FAA1 (Long-chain-fatty-acid--CoA ligase 1) in Saccharomyces cerevisiae

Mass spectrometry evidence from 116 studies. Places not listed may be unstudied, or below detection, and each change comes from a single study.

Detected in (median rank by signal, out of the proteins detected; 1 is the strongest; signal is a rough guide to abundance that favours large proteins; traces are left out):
  meiotic cells: #92 of 2600 (1 study)
  cultured cells: #360 of 2900 (90 studies, middle half 250 to 500)
  colonies: #710 of 2500 (1 study)

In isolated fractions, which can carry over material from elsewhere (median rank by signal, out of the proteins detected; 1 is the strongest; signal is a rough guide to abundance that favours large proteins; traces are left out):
  cultured cells, vacuoles: #30 of 1600 (4 studies, 22 to 60)
  cultured cells, crude membranes: #120 of 3500 (1 study)
  cultured cells, carbonate-washed membranes: #120 of 2900 (1 study)
  cultured cells, vacuolar membrane: #120 of 2600 (1 study)
  cultured cells, ER membranes, Rtn1 immunoisolation: #120 of 1600 (1 study)
  cultured cells, insoluble fraction: #160 of 3000 (2 studies)
  cultured cells, mitochondria: #150 of 2600 (7 studies, 52 to 410)
  cultured cells, 12,000 g pellet: #180 of 3600 (1 study)
  cultured cells, 6,000 g pellet: #210 of 4000 (1 study)
  cultured cells, ribosomes: #170 of 1900 (1 study)
  cultured cells, 3,000 g pellet: #260 of 3900 (1 study)
  cultured cells, 1,000 g pellet: #260 of 3900 (1 study)
  cultured cells, 24,000 g pellet: #250 of 3400 (1 study)
  cultured cells, nucleus: #350 of 3400 (2 studies, 160 to 540)
  cultured cells, soluble fraction: #390 of 2200 (4 studies, 190 to 680)
  cultured cells, chromatin: #540 of 4300 (2 studies, 420 to 660)
  cultured cells, 78,000 g pellet: #520 of 2800 (1 study)
  cultured cells, ER membranes, Elo3 immunoisolation: #570 of 2100 (1 study)

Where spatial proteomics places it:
  plasma membrane: yeast cells

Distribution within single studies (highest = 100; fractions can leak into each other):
  fractions of cultured cells: ER membranes, Rtn1 immunoisolation 100, carbonate-washed membranes 41, crude membranes 40, whole 20
  fractions of cultured cells: 3,000 g pellet 100, 6,000 g pellet 96, 1,000 g pellet 94, 12,000 g pellet 88, down to cytosol 1

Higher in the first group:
  nitrogen limitation (C/N 30) vs carbon limitation, in Saccharomyces cerevisiae chemostat cultures at dilution rate 0.2 per hour: 1.8-fold (n=2)
  nitrogen limitation (C/N 50) vs carbon limitation, in Saccharomyces cerevisiae chemostat cultures at dilution rate 0.2 per hour: 2.1-fold (n=2)
  nitrogen limitation (C/N 115) vs carbon limitation, in Saccharomyces cerevisiae chemostat cultures at dilution rate 0.2 per hour: 2-fold (n=2)
  41°C for 4 h vs 25°C, in wild-type, in Saccharomyces cerevisiae BY4741 cells grown in YPD: 2.4-fold (n=3)
  2 h glycerol at 37°C vs glucose, wild type, in Saccharomyces cerevisiae BY4741 cells: 2.5-fold (n=4)
  ethanol vs glucose as carbon source, wild type, in Saccharomyces cerevisiae cells: 1.7-fold (n=4)

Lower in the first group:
  12 °C vs 30 °C, in Saccharomyces cerevisiae bioethanol strain Ethanol Red grown in anaerobic glucose-limited chemostats: 3.1-fold (n=3)
  desiccated and rehydrated soluble fraction vs total lysate, in clarified lysate of Saccharomyces cerevisiae BY4742 cells from log-phase culture: 1.5-fold (n=3)

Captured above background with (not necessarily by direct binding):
  HA-PUB1 mutant N pull-down vs background control pull-down, in anti-HA pull-downs from Saccharomyces cerevisiae cell lysates: 2.1-fold (n=5)
  wild-type uS5-FTP pull-down vs FTP alone, in FTP affinity purifications from Saccharomyces cerevisiae cells: quantified only in uS5 wild type (n=4)
  microcystin-LR beads (rapamycin-treated cells) vs empty beads, in pull-downs from Saccharomyces cerevisiae cell lysates: 2.3-fold (n=3)
  intermembrane space APEX vs no APEX, wild type, in streptavidin pull-downs of biotinylated proteins from isolated mitochondria of Saccharomyces cerevisiae: 3.4-fold (n=4)

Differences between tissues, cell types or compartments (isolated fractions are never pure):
  pellet vs supernatant fraction, unstressed, in high-speed sedimentation fractions of cross-linked lysate of Saccharomyces cerevisiae cells expressing Myc-tagged Tpk3: 3.8-fold lower (n=3)
  Rtn1-isolated ER membranes vs whole cell lysate, in Saccharomyces cerevisiae cells expressing Rtn1 bait grown in SCD complete medium: 1.4-fold lower (n=3)

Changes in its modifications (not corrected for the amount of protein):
  S622 phosphorylation (P30624): starvation vs exponential growth, in Saccharomyces cerevisiae BY4741 cells: 4.2-fold higher (n=2)
  S699 phosphorylation (P30624): starvation vs exponential growth, in Saccharomyces cerevisiae BY4741 cells: 3-fold higher (n=2)